== Homo sapiens BZW2 (eIF5-mimic protein 1) (entries 1 to 231 of 927) ==

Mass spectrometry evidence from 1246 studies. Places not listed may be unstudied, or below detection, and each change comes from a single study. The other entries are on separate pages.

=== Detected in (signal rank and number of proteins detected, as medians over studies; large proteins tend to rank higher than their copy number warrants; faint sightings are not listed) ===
  GSC456 glioblastoma stem cells — #260 of 7000 (1 study)
  NCI-H1568 cells — #280 of 7200 (1 study)
  LGG275 astrocytoma cells — #270 of 5300 (1 study)
  MAST109 cells — #420 of 8700 (1 study)
  KG-1 cells — #360 of 6000 (1 study)
  BLM cells — #420 of 7700 (1 study)
  SK-MEL-147 cells — #430 of 8000 (1 study)
  CHP-212 cells — #210 of 1900 (1 study)
  Mast97 cells — #470 of 8700 (1 study)
  SUM159PT cells — #380 of 5600 (6 studies, 260 to 820)
  iPSC-derived cardioids — #350 of 4600 (1 study)
  iPSC-derived neuronal cells — #480 of 7600 (1 study)
  KM12SM cells — #450 of 6700 (1 study)
  MCF7 and T47D cells — #480 of 7400 (1 study)
  patient-derived tumoroids — #460 of 6600 (1 study)
  KG-1a cells — #440 of 6000 (1 study)
  lymphoma cell lines — #540 of 9100 (1 study)
  KCNR cells — #530 of 8700 (1 study)
  NCI-H1975 cells — #430 of 5500 (2 studies, 360 to 490)
  U1 cells (Homo sapiens with Human immunodeficiency virus 1) — #460 of 6400 (1 study)
  giant cell tumor of bone cells — #490 of 7000 (1 study)
  WM239A cells — #500 of 7200 (1 study)
  MEL202 R625G-DEG cells — #530 of 7900 (1 study)
  Burkitt lymphoma tumor — #420 of 4900 (1 study)
  SCaBER cells — #440 of 5400 (1 study)
  TIG-3 cells — #500 of 6700 (1 study)
  osteosarcoma cells — #520 of 7100 (1 study)
  OCI-Ly1 cells — #560 of 7900 (1 study)
  ME-1 cells — #480 of 5800 (1 study)
  Calu-3 cells (Homo sapiens with Severe acute respiratory syndrome coronavirus 2) — #550 of 7400 (4 studies, 240 to 820)
  A673 cells — #510 of 5900 (2 studies, 420 to 600)
  SNU-C5 cells (Homo sapiens with Escherichia coli) — #630 of 9100 (1 study)
  dermal microvascular endothelial cells — #540 of 6700 (2 studies, 470 to 610)
  GP2d cells — #540 of 6200 (1 study)
  SW1463 cells — #630 of 8600 (1 study)
  U937 cells — #500 of 5400 (6 studies, 260 to 1500)
  SNU-C5 cells — #630 of 8000 (1 study)
  HaCaT cells (Homo sapiens with Human alphaherpesvirus 1) — #540 of 5800 (1 study)
  trophectoderm-like cells — #660 of 8600 (1 study)
  MM6 cells — #550 of 5900 (1 study)
  HD-MB03 cells — #470 of 4300 (2 studies, 420 to 520)
  BT-474 cells — #560 of 5800 (4 studies, 460 to 660)
  neuroblastoma cells — #450 of 3800 (1 study)
  SKM-1 cells — #570 of 6000 (1 study)
  MDA-MB-468 cells — #560 of 5600 (5 studies, 290 to 870)
  CHME3 cells — #460 of 3800 (1 study)
  Ewing sarcoma cells — #650 of 7300 (1 study)
  TEX cells — #630 of 6800 (1 study)
  Kasumi-1 cells — #510 of 4500 (3 studies, 500 to 570)
  HCCLM3 cells — #590 of 5800 (1 study)
  ES-2 cells — #540 of 4800 (1 study)
  SK-BR-3 cells — #580 of 5600 (3 studies, 250 to 1400)
  K562 cells — #600 of 5900 (23 studies, middle half 420 to 860)
  EOL-1 cells — #610 of 5900 (1 study)
  KM12C cells — #660 of 6800 (1 study)
  OE19 cells — #460 of 3200 (1 study)
  HT-29 cells — #690 of 7100 (6 studies, 330 to 1800)
  A2780 cells — #700 of 7300 (3 studies, 690 to 740)
  placenta barrier model — #680 of 7000 (1 study)
  LUHMES cells — #570 of 4700 (2 studies, 520 to 620)
  embryoid bodies — #700 of 7200 (1 study)
  embryo — #290 of 1200 (1 study)
  UT-7 cells — #640 of 5900 (1 study)
  soleus muscle — #570 of 4700 (2 studies)
  NALM-6 cells — #760 of 8100 (1 study)
  tumor pericytes — #640 of 5600 (1 study)
  LNCaP AI cells — #700 of 6700 (1 study)
  A375 cells — #650 of 5600 (16 studies, middle half 480 to 900)
  PLB-985 cells — #660 of 5900 (1 study)
  MDA-MB-415 cells — #550 of 4000 (1 study)
  osteoblasts — #730 of 7100 (1 study)
  AML cells — #660 of 5800 (4 studies, 500 to 3800)
  MV4-11 cells — #690 of 6300 (6 studies, 600 to 720)
  KM12L4a cells — #660 of 5600 (1 study)
  HAP1 cells — #740 of 7000 (12 studies, middle half 670 to 910)
  HEL92.1.7 cells — #680 of 5800 (1 study)
  brain endothelial cells — #820 of 8500 (1 study)
  telencephalic organoids — #690 of 5900 (1 study)
  prostate cancer cells — #820 of 8400 (2 studies, 480 to 1200)
  DU145 cells — #710 of 6200 (2 studies, 540 to 870)
  melanoma — #770 of 7300 (3 studies, 510 to 1900)
  gastric cancer cell lines — #780 of 7500 (1 study)
  A549 cells (Homo sapiens with Simian adenovirus Y25 with Severe acute respiratory syndrome coronavirus 2) — #720 of 6400 (1 study)
  SK-N-BE(2) cells — #730 of 6600 (2 studies, 720 to 740)
  diffuse intrinsic pontine glioma cells — #460 of 2600 (1 study)
  cultured cancer cells — #830 of 8300 (1 study)
  OECM-1 cells — #750 of 6700 (1 study)
  SIG-M5 cells — #700 of 5800 (1 study)
  A549-ACE2 cells (Homo sapiens with Severe acute respiratory syndrome coronavirus 2) — #690 of 5700 (3 studies, 340 to 1800)
  A549-ACE2 cells — #690 of 5700 (3 studies, 360 to 1800)
  iPSC-derived cardiac cells — #760 of 6800 (1 study)
  MelJuSo cells — #650 of 5000 (2 studies, 500 to 800)
  SW1990 cells — #770 of 7000 (1 study)
  LP-1 cells — #840 of 8100 (1 study)
  MEG-01 cells — #790 of 7300 (2 studies, 630 to 950)
  Mono-Mac-6 cells — #730 of 6000 (1 study)
  hESC-derived organoids — #800 of 7200 (1 study)
  mobilized peripheral blood CD34+ cells — #870 of 8300 (1 study)
  MDA-MB-231-LM2 cells — #710 of 5600 (1 study)
  PL-21 cells — #720 of 5700 (1 study)
  JJN-3 cells — #890 of 8400 (1 study)
  iPSC-derived neural cells — #880 of 8300 (1 study)
  ovarian clear cell carcinoma cells — #760 of 6100 (1 study)
  Huh1 cells — #750 of 5900 (2 studies, 630 to 870)
  skin organoid epidermis — #830 of 7100 (1 study)
  OVCAR-8 cells — #770 of 6000 (3 studies, 420 to 980)
  143B cells — #670 of 4500 (1 study)
  MKN45 cells — #490 of 2400 (1 study)
  imBMEP-A cells — #600 of 3500 (1 study)
  SET-2 cells — #780 of 5900 (1 study)
  blood outgrowth endothelial cells — #930 of 8300 (1 study)
  stem cell-derived cerebral organoids — #760 of 5600 (1 study)
  SK-N-BE(2) cells (Homo sapiens with Human alphaherpesvirus 3) — #770 of 5600 (1 study)
  OCI cells — #550 of 2900 (1 study)
  JeKo-1 cells — #770 of 5500 (1 study)
  stem cell-derived islets — #710 of 4700 (1 study)
  SH-SY5Y cells — #890 of 7300 (14 studies, middle half 690 to 1500)
  urothelial cells (Homo sapiens with BK polyomavirus) — #900 of 7500 (1 study)
  glioma stem cells — #880 of 7000 (3 studies, 550 to 1500)
  lung endothelial cells — #960 of 8500 (1 study)
  HL-60 cells — #710 of 4600 (6 studies, 380 to 820)
  MOLM-13 cells — #730 of 4800 (4 studies, 690 to 730)
  urothelial cells — #910 of 7500 (1 study)
  Calu-3 cells — #910 of 7400 (2 studies, 580 to 1200)
  kidney endothelial cells — #970 of 8500 (1 study)
  BT-549 cells — #810 of 5900 (4 studies, 650 to 930)
  293T cells (Homo sapiens with Severe acute respiratory syndrome coronavirus 2) — #920 of 7600 (1 study)
  cholangiocytes — #920 of 7500 (1 study)
  1BR3-hTERT cells — #920 of 7400 (1 study)
  SW620 cells — #760 of 5000 (6 studies, 570 to 1100)
  T47D cells — #700 of 4300 (8 studies, middle half 450 to 790)
  iPSC-derived myoblasts — #810 of 5700 (1 study)
  H441 cells — #940 of 7700 (2 studies, 780 to 1100)
  OCI-AML5 cells — #820 of 5900 (1 study)
  KURAMOCHI cells — #770 of 5100 (1 study)
  HEK293 Flp-In cells — #990 of 8400 (1 study)
  LN-229 cells — #480 of 2000 (2 studies, 210 to 760)
  neural stem cells — #1000 of 8400 (2 studies, 840 to 1200)
  RKO cells — #790 of 5200 (9 studies, middle half 480 to 1000)
  NCI-H23 cells — #810 of 5400 (2 studies)
  BE(2)-C cells — #810 of 5400 (2 studies, 530 to 1100)
  RD cells — #970 of 7700 (2 studies, 560 to 1400)
  cardiac endothelial cells — #1000 of 8400 (1 study)
  mammary epithelial and breast cancer cell lines — #720 of 4300 (1 study)
  A431 cells — #870 of 6200 (4 studies, 430 to 1100)
  OCI-AML2 cells — #800 of 5200 (2 studies, 720 to 890)
  THP-1 macrophages (Homo sapiens with Vaccinia virus) — #940 of 7200 (1 study)
  Panc-1 cells — #830 of 5600 (8 studies, middle half 640 to 940)
  SW480 cells — #900 of 6500 (9 studies, middle half 660 to 1400)
  NB1 cells — #1000 of 8300 (2 studies, 950 to 1100)
  HT-1080 cells — #810 of 5000 (5 studies, 460 to 1600)
  HPNE cells — #800 of 4900 (1 study)
  iPSC-derived neurons — #940 of 6800 (6 studies, 710 to 2300)
  K029A cells — #930 of 6600 (1 study)
  HUVEC — #890 of 6000 (7 studies, 720 to 1500)
  liver endothelial cells — #1100 of 8400 (1 study)
  KM12 cells — #850 of 5500 (2 studies, 680 to 1000)
  H4 cells — #830 of 5100 (1 study)
  left ventricle — #820 of 5000 (5 studies, 630 to 1100)
  NIH:OVCAR-3 cells — #820 of 4900 (1 study)
  NUGC-4 cells — #560 of 2300 (1 study)
  DAOY cells — #900 of 5900 (2 studies, 880 to 920)
  JSQ-3 cells — #660 of 3300 (1 study)
  H1975 cells — #640 of 3000 (1 study)
  MD55A3 cells — #1000 of 7700 (1 study)
  midbrain organoids — #780 of 4400 (2 studies, 560 to 1000)
  right ventricle myocardium — #610 of 2600 (1 study)
  dermal lymphatic endothelial cells — #810 of 4600 (1 study)
  lentoid bodies — #1100 of 8700 (1 study)
  OKF6/TERT1 cells — #770 of 4100 (1 study)
  B-ALL cells — #510 of 1800 (1 study)
  MKN cells — #560 of 2200 (1 study)
  heart left ventricle — #790 of 4300 (4 studies, 290 to 1700)
  VCaP cells — #1000 of 7100 (1 study)
  LS1034 cells — #1100 of 7900 (1 study)
  Jurkat cells — #930 of 5900 (18 studies, middle half 690 to 1100)
  MFM223 and MDA-MB-231 cells — #1000 of 6900 (1 study)
  NB4 cells — #850 of 4900 (2 studies, 540 to 1200)
  1321N1 cells — #1300 of 11000 (1 study)
  SCC61 cells — #700 of 3300 (1 study)
  chorionic villi — #470 of 1500 (1 study)
  A549-hACE2 cells (Homo sapiens with Severe acute respiratory syndrome coronavirus 2) — #1000 of 6700 (1 study)
  MIA PaCa-2 cells — #870 of 5100 (13 studies, middle half 680 to 960)
  induced neurons — #940 of 5900 (5 studies, 600 to 1900)
  colorectal cancer organoids — #980 of 6300 (2 studies, 480 to 1500)
  leukemic stem/progenitor cells — #1100 of 7800 (1 study)
  MNT-1 cells — #940 of 5800 (2 studies, 460 to 1400)
  A1847 cells — #830 of 4400 (1 study)
  hTERT RPE-1 cells — #1100 of 7100 (3 studies, 1000 to 1300)
  ML-2 cells — #950 of 5800 (1 study)
  LS174T cells — #860 of 4700 (2 studies, 830 to 900)
  A549-hACE2 cells — #1000 of 6700 (1 study)
  OCI-AML3 cells — #830 of 4300 (3 studies, 760 to 1000)
  22Rv1 cells — #910 of 5100 (8 studies, middle half 780 to 1000)
  A549 cells (Homo sapiens with Influenza A virus) — #1100 of 7100 (4 studies, 950 to 1800)
  NUGC cells — #600 of 2200 (1 study)
  liver sinusoidal endothelial cells — #1100 of 6800 (1 study)
  iPSC-derived astrocytes (Homo sapiens with JC polyomavirus) — #1100 of 7600 (1 study)
  Hep3B2.1-7 cells — #1000 of 6600 (1 study)
  THP-1 cells — #890 of 4800 (17 studies, middle half 760 to 1300)
  KBM-7 cells — #1100 of 7500 (1 study)
  neurons — #980 of 5800 (1 study)
  Caco-2 cells (Homo sapiens with Severe acute respiratory syndrome coronavirus 2) — #920 of 5100 (4 studies, 710 to 950)
  HFFF2 cells — #1100 of 6700 (1 study)
  kidney tubular epithelial cells — #1300 of 9200 (1 study)
  colon cancer cells — #1000 of 6100 (1 study)
  embryonic stem cells — #1100 of 7100 (6 studies, 680 to 1800)
  KYSE-270 cells — #1200 of 8300 (1 study)
  HCC1937 cells — #840 of 4100 (1 study)
  SK-MEL-2 cells — #1100 of 6600 (1 study)
  Flp-In 293 cells — #1200 of 7700 (1 study)
  renal proximal tubular epithelial cells (Homo sapiens with BK polyomavirus) — #1100 of 7500 (1 study)
  PC-3 cells — #1000 of 5800 (10 studies, middle half 830 to 1400)
  RS4;11 cells — #1000 of 5800 (1 study)
  MCF-7 cells — #900 of 4600 (33 studies, middle half 680 to 1200)
  neural progenitor cells — #1100 of 6500 (4 studies, 470 to 2300)
  QBI-293 cells — #1100 of 7000 (1 study)
  BEAS-2B cells — #960 of 5100 (2 studies, 890 to 1000)
  hCMEC/D3 cells — #1000 of 5500 (2 studies, 320 to 1700)
  trophoblast stem cells — #970 of 5200 (2 studies, 960 to 980)
  OVSAHO cells — #950 of 5000 (1 study)
  cancer cell lines — #1100 of 6900 (2 studies, 580 to 1700)
  A549 cells (Homo sapiens with Influenza B virus) — #990 of 5300 (1 study)
  THP-1 cells (Homo sapiens with Semliki Forest virus) — #950 of 4900 (1 study)
  A-498 cells — #990 of 5300 (2 studies, 850 to 1100)
  U251 cells — #1000 of 5400 (3 studies, 930 to 1600)
  PANC-1 and stellate cell co-culture — #640 of 2200 (1 study)
  maternal-fetal contact region — #480 of 1200 (1 study)
  KMS-34 cells — #930 of 4700 (1 study)
  HFFF-TERT fibroblasts (Homo sapiens with human cytomegalovirus) — #1000 of 5800 (1 study)
  oral squamous cell carcinoma — #930 of 4600 (1 study)